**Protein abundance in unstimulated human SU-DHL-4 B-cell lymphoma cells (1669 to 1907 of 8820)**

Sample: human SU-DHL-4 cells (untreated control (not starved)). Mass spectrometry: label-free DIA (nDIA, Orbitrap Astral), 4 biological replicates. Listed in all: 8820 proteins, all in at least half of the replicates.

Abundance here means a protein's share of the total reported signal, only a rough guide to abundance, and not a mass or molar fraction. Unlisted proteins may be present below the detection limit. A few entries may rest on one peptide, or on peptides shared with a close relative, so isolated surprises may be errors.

| Symbol | Accession | Protein | Abundance (ppm) |
| --- | --- | --- | --- |
| DNPH1 | O43598 | 5-hydroxymethyl-dUMP N-hydrolase | 98 |
| SCPEP1 | Q9HB40 | Retinoid-inducible serine carboxypeptidase | 98 |
| RRP1B | Q14684 | Ribosomal RNA processing protein 1 homolog B | 98 |
| CORO7 | P57737 | Coronin-7 | 98 |
| HDHD2 | Q9H0R4 | Haloacid dehalogenase-like hydrolase domain-containing protein 2 | 98 |
| CCAR1 | Q8IX12 | Cell division cycle and apoptosis regulator protein 1 | 98 |
| WDR82 | Q6UXN9 | WD repeat-containing protein 82 | 97 |
| NLN | Q9BYT8 | Neurolysin, mitochondrial | 97 |
| MARCKSL1 | P49006 | MARCKS-related protein | 97 |
| HSPA14 | Q0VDF9 | Heat shock 70 kDa protein 14 | 97 |
| ISOC1 | Q96CN7 | Isochorismatase domain-containing protein 1 | 97 |
| ARHGEF7 | Q14155 | Rho guanine nucleotide exchange factor 7 | 97 |
| TOMM7 | Q9P0U1 | Mitochondrial import receptor subunit TOM7 homolog | 97 |
| RABL6 | Q3YEC7 | Rab-like protein 6 | 97 |
| MRI1 | Q9BV20 | Methylthioribose-1-phosphate isomerase | 97 |
| COPS7B | Q9H9Q2 | COP9 signalosome complex subunit 7b | 97 |
| NCAPG | Q9BPX3 | Condensin complex subunit 3 | 97 |
| LANCL1 | O43813 | Glutathione S-transferase LANCL1 | 97 |
| FAM162A | Q96A26 | Protein FAM162A | 97 |
| NAA15 | Q9BXJ9 | N-alpha-acetyltransferase 15, NatA auxiliary subunit | 97 |
| PGGT1B | P53609 | Geranylgeranyl transferase type-1 subunit beta | 97 |
| RB1 | P06400 | Retinoblastoma-associated protein | 97 |
| PYCR3 | Q53H96 | Pyrroline-5-carboxylate reductase 3 | 96 |
| RHEB | Q15382 | GTP-binding protein Rheb | 96 |
| LOC102724159 | A0A0B4J2E5 | Utp12 domain-containing protein | 96 |
| EIF4G3 | O43432 | Eukaryotic translation initiation factor 4 gamma 3 | 96 |
| MAP2K2 | P36507 | Dual specificity mitogen-activated protein kinase kinase 2 | 96 |
| VPS25 | Q9BRG1 | Vacuolar protein-sorting-associated protein 25 | 96 |
| PPP1R18 | Q6NYC8 | Phostensin | 96 |
| UFD1 | Q92890 | Ubiquitin recognition factor in ER-associated degradation protein 1 | 96 |
| PIH1D1 | Q9NWS0 | PIH1 domain-containing protein 1 | 96 |
| BOP1 | Q14137 | Ribosome biogenesis protein BOP1 | 96 |
| CASP3 | P42574 | Caspase-3 | 96 |
| CHMP4A | Q9BY43 | Charged multivesicular body protein 4a | 95 |
| GPS1 | Q13098 | COP9 signalosome complex subunit 1 | 95 |
| MRPS2 | Q9Y399 | Small ribosomal subunit protein uS2m | 95 |
| LYPLA2 | O95372 | Acyl-protein thioesterase 2 | 95 |
| HM13 | Q8TCT9 | Signal peptide peptidase | 95 |
| ACACA | Q13085 | Acetyl-CoA carboxylase 1 | 95 |
| MBD2 | Q9UBB5 | Methyl-CpG-binding domain protein 2 | 95 |
| COPS3 | Q9UNS2 | COP9 signalosome complex subunit 3 | 95 |
| RPS29 | P62273 | Small ribosomal subunit protein uS14 | 95 |
| TIMM8A | O60220 | Mitochondrial import inner membrane translocase subunit Tim8 A | 95 |
| LYAR | Q9NX58 | Cell growth-regulating nucleolar protein | 95 |
| TKTL2 | Q9H0I9 | Transketolase-like protein 2 | 95 |
| NUP35 | Q8NFH5 | Nucleoporin NUP35 | 95 |
| CBL | P22681 | E3 ubiquitin-protein ligase CBL | 95 |
| AGPS | O00116 | Alkyldihydroxyacetonephosphate synthase, peroxisomal | 95 |
| LYPLAL1 | Q5VWZ2 | Lysophospholipase-like protein 1 | 94 |
| RMDN1 | Q96DB5 | Regulator of microtubule dynamics protein 1 | 94 |
| ATP2B1 | P20020 | Plasma membrane calcium-transporting ATPase 1 | 94 |
| COPS6 | Q7L5N1 | COP9 signalosome complex subunit 6 | 94 |
| NFKB1 | P19838 | Nuclear factor NF-kappa-B p105 subunit | 94 |
| GAPVD1 | Q14C86 | GTPase-activating protein and VPS9 domain-containing protein 1 | 94 |
| ILK | Q13418 | Scaffold protein ILK | 94 |
| PDXK | O00764 | Pyridoxal kinase | 94 |
| HLA-DQA2 | P01906 | HLA class II histocompatibility antigen, DQ alpha 2 chain | 94 |
| MTA3 | Q9BTC8 | Metastasis-associated protein MTA3 | 94 |
| BCL2L13 | Q9BXK5 | Bcl-2-like protein 13 | 93 |
| CCDC124 | Q96CT7 | Coiled-coil domain-containing protein 124 | 93 |
| EXOSC4 | Q9NPD3 | Exosome complex component RRP41 | 93 |
| NUP37 | Q8NFH4 | Nucleoporin Nup37 | 93 |
| UCHL5 | Q9Y5K5 | Ubiquitin carboxyl-terminal hydrolase isozyme L5 | 93 |
| RAB3D | O95716 | Ras-related protein Rab-3D | 93 |
| HINT1 | P49773 | Adenosine 5'-monophosphoramidase HINT1 | 93 |
| SMC3 | Q9UQE7 | Structural maintenance of chromosomes protein 3 | 93 |
| SPTBN1 | Q01082 | Spectrin beta chain, non-erythrocytic 1 | 93 |
| ZNF326 | Q5BKZ1 | DBIRD complex subunit ZNF326 | 93 |
| DCTN1 | Q14203 | Dynactin subunit 1 | 93 |
| ACAP2 | Q15057 | Arf-GAP with coiled-coil, ANK repeat and PH domain-containing protein 2 | 93 |
| GNPNAT1 | Q96EK6 | Glucosamine 6-phosphate N-acetyltransferase | 92 |
| ERAP1 | Q9NZ08 | Endoplasmic reticulum aminopeptidase 1 | 92 |
| TXNDC12 | O95881 | Thioredoxin domain-containing protein 12 | 92 |
| ATOX1 | O00244 | Copper transport protein ATOX1 | 92 |
| HLA-DOB | P13765 | HLA class II histocompatibility antigen, DO beta chain | 92 |
| ABCF2 | Q9UG63 | ATP-binding cassette sub-family F member 2 | 92 |
| DRG2 | P55039 | Developmentally-regulated GTP-binding protein 2 | 92 |
| WDR5 | P61964 | WD repeat-containing protein 5 | 92 |
| CSTF1 | Q05048 | Cleavage stimulation factor subunit 1 | 92 |
| UBE2G1 | P62253 | Ubiquitin-conjugating enzyme E2 G1 | 92 |
| FIS1 | Q9Y3D6 | Mitochondrial fission 1 protein | 92 |
| PRKAG1 | P54619 | 5'-AMP-activated protein kinase subunit gamma-1 | 92 |
| NUP43 | Q8NFH3 | Nucleoporin Nup43 | 92 |
| PFN2 | P35080 | Profilin-2 | 92 |
| UBLCP1 | Q8WVY7 | Ubiquitin-like domain-containing CTD phosphatase 1 | 92 |
| SRSF5 | Q13243 | Serine/arginine-rich splicing factor 5 | 92 |
| TOR1AIP1 | Q5JTV8 | Torsin-1A-interacting protein 1 | 92 |
| WASHC5 | Q12768 | WASH complex subunit 5 | 91 |
| RPAP3 | Q9H6T3 | RNA polymerase II-associated protein 3 | 91 |
| RTF1 | Q92541 | RNA polymerase-associated protein RTF1 homolog | 91 |
| CHTOP | Q9Y3Y2 | Chromatin target of PRMT1 protein | 91 |
| CLPTM1L | Q96KA5 | Lipid scramblase CLPTM1L | 91 |
| MAPK14 | Q16539 | Mitogen-activated protein kinase 14 | 91 |
| STRBP | Q96SI9 | Spermatid perinuclear RNA-binding protein | 91 |
| DDRGK1 | Q96HY6 | DDRGK domain-containing protein 1 | 91 |
| NUP88 | Q99567 | Nuclear pore complex protein Nup88 | 91 |
| RBM10 | P98175 | RNA-binding protein 10 | 91 |
| SUPT4H1 | P63272 | Transcription elongation factor SPT4 | 91 |
| POLA1 | P09884 | DNA polymerase alpha catalytic subunit | 91 |
| GRWD1 | Q9BQ67 | Glutamate-rich WD repeat-containing protein 1 | 91 |
| UTP14A | Q9BVJ6 | U3 small nucleolar RNA-associated protein 14 homolog A | 90 |
| PRKCD | Q05655 | Protein kinase C delta type | 90 |
| CNOT10 | Q9H9A5 | CCR4-NOT transcription complex subunit 10 | 90 |
| MRPL22 | Q9NWU5 | Large ribosomal subunit protein uL22m | 90 |
| NIFK | Q9BYG3 | MKI67 FHA domain-interacting nucleolar phosphoprotein | 90 |
| PRRC1 | Q96M27 | Protein PRRC1 | 90 |
| YIPF4 | Q9BSR8 | Protein YIPF4 | 90 |
| OSBPL8 | Q9BZF1 | Oxysterol-binding protein-related protein 8 | 90 |
| PPP1R10 | Q96QC0 | Serine/threonine-protein phosphatase 1 regulatory subunit 10 | 90 |
| STAP1 | Q9ULZ2 | Signal-transducing adaptor protein 1 | 90 |
| MTX2 | O75431 | Metaxin-2 | 90 |
| CBS | P35520 | Cystathionine beta-synthase | 90 |
| EED | O75530 | Polycomb protein EED | 90 |
| RANBP2 | P49792 | E3 SUMO-protein ligase RanBP2 | 90 |
| NDC1 | Q9BTX1 | Nucleoporin NDC1 | 90 |
| DNAJA3 | Q96EY1 | DnaJ homolog subfamily A member 3, mitochondrial | 90 |
| RAB3GAP2 | Q9H2M9 | Rab3 GTPase-activating protein non-catalytic subunit | 89 |
| SUCLG2 | Q96I99 | Succinate--CoA ligase [GDP-forming] subunit beta, mitochondrial | 89 |
| ALG5 | Q9Y673 | Dolichyl-phosphate beta-glucosyltransferase | 89 |
| RAD21 | O60216 | Double-strand-break repair protein rad21 homolog | 89 |
| DTD1 | Q8TEA8 | D-aminoacyl-tRNA deacylase 1 | 89 |
| NIPSNAP2 | O75323 | Protein NipSnap homolog 2 | 89 |
| SNX3 | O60493 | Sorting nexin-3 | 89 |
| ATL3 | Q6DD88 | Atlastin-3 | 89 |
| ANXA2P2 | A6NMY6 | Putative annexin A2-like protein | 89 |
| PARN | O95453 | Poly(A)-specific ribonuclease PARN | 89 |
| USP7 | Q93009 | Ubiquitin carboxyl-terminal hydrolase 7 | 89 |
| WBP2 | Q969T9 | WW domain-binding protein 2 | 89 |
| HDDC2 | Q7Z4H3 | 5'-deoxynucleotidase HDDC2 | 89 |
| PRIM2 | P49643 | DNA primase large subunit | 89 |
| POLE4 | Q9NR33 | DNA polymerase epsilon subunit 4 | 89 |
| GTF2F2 | P13984 | General transcription factor IIF subunit 2 | 88 |
| SLC16A1 | P53985 | Monocarboxylate transporter 1 | 88 |
| TERF2IP | Q9NYB0 | Telomeric repeat-binding factor 2-interacting protein 1 | 88 |
| RP2 | O75695 | Protein XRP2 | 88 |
| NUP160 | Q12769 | Nuclear pore complex protein Nup160 | 88 |
| CTBP1 | Q13363 | C-terminal-binding protein 1 | 88 |
| ABR | Q12979 | Active breakpoint cluster region-related protein | 88 |
| SCAF4 | O95104 | SR-related and CTD-associated factor 4 | 88 |
| CAB39L | Q9H9S4 | Calcium-binding protein 39-like | 88 |
| CFAP20 | Q9Y6A4 | Cilia- and flagella-associated protein 20 | 88 |
| NOMO2 | Q5JPE7 | BOS complex subunit NOMO2 | 88 |
| BCCIP | Q9P287 | BRCA2 and CDKN1A-interacting protein | 88 |
| MYO1E | Q12965 | Unconventional myosin-Ie | 88 |
| PDS5A | Q29RF7 | Sister chromatid cohesion protein PDS5 homolog A | 88 |
| CLASP1 | Q7Z460 | CLIP-associating protein 1 | 88 |
| NDUFS5 | O43920 | NADH dehydrogenase [ubiquinone] iron-sulfur protein 5 | 88 |
| UCK2 | Q9BZX2 | Uridine-cytidine kinase 2 | 88 |
| HAGH | Q16775 | Hydroxyacylglutathione hydrolase, mitochondrial | 87 |
| CRIP1 | P50238 | Cysteine-rich protein 1 | 87 |
| PDCD11 | Q14690 | Protein RRP5 homolog | 87 |
| RALA | P11233 | Ras-related protein Ral-A | 87 |
| IRF8 | Q02556 | Interferon regulatory factor 8 | 87 |
| AFG3L2 | Q9Y4W6 | Mitochondrial inner membrane m-AAA protease component AFG3L2 | 87 |
| TM9SF3 | Q9HD45 | Transmembrane 9 superfamily member 3 | 87 |
| NDUFB3 | O43676 | NADH dehydrogenase [ubiquinone] 1 beta subcomplex subunit 3 | 87 |
| AP3M1 | Q9Y2T2 | AP-3 complex subunit mu-1 | 87 |
| TP53BP1 | Q12888 | TP53-binding protein 1 | 87 |
| EML4 | Q9HC35 | Echinoderm microtubule-associated protein-like 4 | 87 |
| MRPS17 | Q9Y2R5 | Small ribosomal subunit protein uS17m | 87 |
| SMARCD2 | Q92925 | SWI/SNF-related matrix-associated actin-dependent regulator of chromatin subfamily D member 2 | 87 |
| ARPC1A | Q92747 | Actin-related protein 2/3 complex subunit 1A | 86 |
| OSBP2 | Q969R2 | Oxysterol-binding protein 2 | 86 |
| RELA | Q04206 | Transcription factor p65 | 86 |
| MVD | P53602 | Diphosphomevalonate decarboxylase | 86 |
| RPE | Q96AT9 | Ribulose-phosphate 3-epimerase | 86 |
| CUL4B | Q13620 | Cullin-4B | 86 |
| PDE6D | O43924 | Retinal rod rhodopsin-sensitive cGMP 3',5'-cyclic phosphodiesterase subunit delta | 86 |
| CDKN2AIP | Q9NXV6 | CDKN2A-interacting protein | 86 |
| BYSL | Q13895 | Bystin | 86 |
| FAF1 | Q9UNN5 | FAS-associated factor 1 | 86 |
| ATP6V1E1 | P36543 | V-type proton ATPase subunit E 1 | 86 |
| UQCRB | P14927 | Cytochrome b-c1 complex subunit 7 | 86 |
| TFCP2 | Q12800 | Alpha-globin transcription factor CP2 | 86 |
| FAM120A | Q9NZB2 | Constitutive coactivator of PPAR-gamma-like protein 1 | 86 |
| SLC25A10 | Q9UBX3 | Mitochondrial dicarboxylate carrier | 86 |
| CCDC47 | Q96A33 | PAT complex subunit CCDC47 | 86 |
| DRG1 | Q9Y295 | Developmentally-regulated GTP-binding protein 1 | 86 |
| DDI2 | Q5TDH0 | Protein DDI1 homolog 2 | 86 |
| CIAPIN1 | Q6FI81 | Anamorsin | 86 |
| NCBP2 | P52298 | Nuclear cap-binding protein subunit 2 | 86 |
| TM9SF2 | Q99805 | Transmembrane 9 superfamily member 2 | 85 |
| PPIE | Q9UNP9 | Peptidyl-prolyl cis-trans isomerase E | 85 |
| GCDH | Q92947 | Glutaryl-CoA dehydrogenase, mitochondrial | 85 |
| PUS1 | Q9Y606 | Pseudouridylate synthase 1 homolog | 85 |
| RPRD1A | Q96P16 | Regulation of nuclear pre-mRNA domain-containing protein 1A | 85 |
| TUBG1 | P23258 | Tubulin gamma-1 chain | 85 |
| PRPF3 | O43395 | U4/U6 small nuclear ribonucleoprotein Prp3 | 85 |
| OSBPL5 | Q9H0X9 | Oxysterol-binding protein-related protein 5 | 85 |
| TLN2 | Q9Y4G6 | Talin-2 | 85 |
| PPP4R3A | Q6IN85 | Serine/threonine-protein phosphatase 4 regulatory subunit 3A | 85 |
| PDLIM1 | O00151 | PDZ and LIM domain protein 1 | 85 |
| SEC61A2 | Q9H9S3 | Protein transport protein Sec61 subunit alpha isoform 2 | 85 |
| APOL4 | Q9BPW4 | Apolipoprotein L4 | 85 |
| GNB1 | P62873 | Guanine nucleotide-binding protein G(I)/G(S)/G(T) subunit beta-1 | 85 |
| EIF2B4 | Q9UI10 | Translation initiation factor eIF2B subunit delta | 85 |
| DHX36 | Q9H2U1 | ATP-dependent DNA/RNA helicase DHX36 | 84 |
| TNS1 | Q9HBL0 | Tensin-1 | 84 |
| SH3GLB1 | Q9Y371 | Endophilin-B1 | 84 |
| HMOX2 | P30519 | Heme oxygenase 2 | 84 |
| NCSTN | Q92542 | Nicastrin | 84 |
| ATP1A3 | P13637 | Sodium/potassium-transporting ATPase subunit alpha-3 | 84 |
| ZW10 | O43264 | Centromere/kinetochore protein zw10 homolog | 84 |
| WDR18 | Q9BV38 | WD repeat-containing protein 18 | 84 |
| BCAS2 | O75934 | Pre-mRNA-splicing factor SPF27 | 84 |
| KLC1 | Q07866 | Kinesin light chain 1 | 84 |
| STK10 | O94804 | Serine/threonine-protein kinase 10 | 84 |
| INTS11 | Q5TA45 | Integrator complex subunit 11 | 84 |
| PNPLA8 | Q9NP80 | Calcium-independent phospholipase A2-gamma | 84 |
| PHF6 | Q8IWS0 | PHD finger protein 6 | 84 |
| SYK | P43405 | Tyrosine-protein kinase SYK | 84 |
| POLDIP2 | Q9Y2S7 | Polymerase delta-interacting protein 2 | 84 |
| PRRC2A | P48634 | Protein PRRC2A | 84 |
| OCIAD1 | Q9NX40 | OCIA domain-containing protein 1 | 84 |
| TMEM69 | Q5SWH9 | Transmembrane protein 69 | 83 |
| CTSA | P10619 | Lysosomal protective protein | 83 |
| KIF11 | P52732 | Kinesin-like protein KIF11 | 83 |
| TMOD3 | Q9NYL9 | Tropomodulin-3 | 83 |
| DYNC1LI2 | O43237 | Cytoplasmic dynein 1 light intermediate chain 2 | 83 |
| CUL1 | Q13616 | Cullin-1 | 83 |
| NUDT3 | O95989 | Diphosphoinositol polyphosphate phosphohydrolase 1 | 83 |
| SEC23IP | Q9Y6Y8 | SEC23-interacting protein | 83 |
| CD47 | Q08722 | Leukocyte surface antigen CD47 | 83 |
| CELF1 | Q92879 | CUGBP Elav-like family member 1 | 83 |
| PPIL1 | Q9Y3C6 | Peptidyl-prolyl cis-trans isomerase-like 1 | 83 |
| CAMK2G | Q13555 | Calcium/calmodulin-dependent protein kinase type II subunit gamma | 83 |
| TIPRL | O75663 | TIP41-like protein | 83 |
| ROCK1 | Q13464 | Rho-associated protein kinase 1 | 83 |
| NT5C | Q8TCD5 | 5'(3')-deoxyribonucleotidase, cytosolic type | 82 |
| PAPOLA | P51003 | Poly(A) polymerase alpha | 82 |
| GTPBP4 | Q9BZE4 | GTP-binding protein 4 | 82 |
| FKBP5 | Q13451 | Peptidyl-prolyl cis-trans isomerase FKBP5 | 82 |
| MAGT1 | Q9H0U3 | Dolichyl-diphosphooligosaccharide--protein glycosyltransferase subunit MAGT1 | 82 |
| ATP6V1F | Q16864 | V-type proton ATPase subunit F | 82 |
| KIFC1 | Q9BW19 | Kinesin-like protein KIFC1 | 82 |
| KDM1A | O60341 | Lysine-specific histone demethylase 1A | 82 |
| SEPHS1 | P49903 | Selenide, water dikinase 1 | 82 |
| LMAN1 | P49257 | Protein ERGIC-53 | 82 |
| SH3GL1 | Q99961 | Endophilin-A2 | 82 |